Nsmf, NMDA receptor synaptonuclear signaling and neuronal migration factor in Mus musculus [Q99NF2]

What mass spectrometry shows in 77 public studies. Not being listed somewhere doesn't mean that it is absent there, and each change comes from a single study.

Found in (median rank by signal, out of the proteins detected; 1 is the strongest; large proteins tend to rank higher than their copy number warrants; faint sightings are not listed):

• thalamus  #2100 of 8800 (1 study)
• midbrain  #1900 of 5100 (1 study)
• dentate gyrus  #1700 of 3800 (2 studies, 1600 to 1700)
• hypothalamus  #2300 of 6300 (3 studies, 2200 to 4900)
• hippocampus  #2200 of 5000 (26 studies, middle half 1900 to 2500)
• prefrontal cortex  #2400 of 5600 (4 studies, 2300 to 2800)
• cerebral cortex  #2700 of 6600 (9 studies, middle half 2600 to 3100)
• nucleus accumbens  #2600 of 5400 (1 study)
• cultured hippocampal neurons  #2400 of 4400 (1 study)
• hippocampal neurons  #3100 of 7300 (2 studies, 2700 to 3500)
• cortical neurons  #3600 of 8600 (1 study)
• striatum  #3300 of 6500 (5 studies, 1200 to 4100)
• brain  #3400 of 6700 (20 studies, middle half 2700 to 4000)
• hippocampal CA pyramidal cell layer  #2600 of 3800 (1 study)
• primary neurons  #5000 of 9200 (1 study)
• liver  #6400 of 11000 (1 study)
• kidney  #6600 of 11000 (1 study)

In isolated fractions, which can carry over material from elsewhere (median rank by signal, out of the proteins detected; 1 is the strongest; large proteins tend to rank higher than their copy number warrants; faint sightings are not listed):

• hippocampus, synaptosomes  #1400 of 4800 (1 study)
• hippocampus, cytosol  #1900 of 7800 (1 study)

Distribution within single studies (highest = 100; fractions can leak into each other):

• brain 100, liver 40, kidney 37
• hippocampus 100, striatum 65, frontal cortex 53, septum 52, down to cerebellum 12

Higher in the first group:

• 4 weeks vs 1 week of age, in brain of C57BL/6J mice: 1.7x (n=9)

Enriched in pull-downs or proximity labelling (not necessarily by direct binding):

• PSD95 intrabody-TurboID vs control TurboID, AppNL-G-F mice, 6 months, in biotinylated proteins captured from hippocampal CA1 pyramidal neurons of mice: 2.4x (n=4)

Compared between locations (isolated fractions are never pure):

• kidney vs brain, in Mus musculus: 2.8x lower (n=2)
• liver vs brain, in Mus musculus: 2.5x lower (n=2)

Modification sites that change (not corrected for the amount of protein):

• S148 phosphorylation (Q99NF2): pilocarpine-induced status epilepticus vs mock treatment, both 4 h after, diazepam given to both, in hippocampus of adult male C57BL/6N mice: 1.3x lower (n=4)
• S166 phosphorylation (Q99NF2): TrkC D240A;D242A knock-in vs wild type, in cortex of 4-6 week-old mice: 1.3x higher (n=4)
• S166+S180 phosphorylation (Q99NF2): TrkC D240A;D242A knock-in vs wild type, in cortex of 4-6 week-old mice: 1.5x higher (n=4)
• S18 phosphorylation (Q99NF2): TrkC D240A;D242A knock-in vs wild type, in hippocampus of 4-week-old mice: 1.4x higher (n=4)
• S292 phosphorylation (Q99NF2): high KCl (56 mM, 5 min) vs low KCl (5.6 mM, 5 min), in cultured hippocampal neurons from mouse embryos (DIV21): 1.7x lower (n=4)
• S294 phosphorylation (Q99NF2): high KCl (56 mM, 5 min) vs low KCl (5.6 mM, 5 min), in cultured hippocampal neurons from mouse embryos (DIV21): 1.5x lower (n=4)
• S307 phosphorylation (Q99NF2): TrkC D240A;D242A knock-in vs wild type, in cortex of 4-6 week-old mice: 1.5x lower (n=4)
• S523 phosphorylation (Q99NF2): TrkC D240A;D242A knock-in vs wild type, in cortex of 4-6 week-old mice: 1.9x lower (n=4)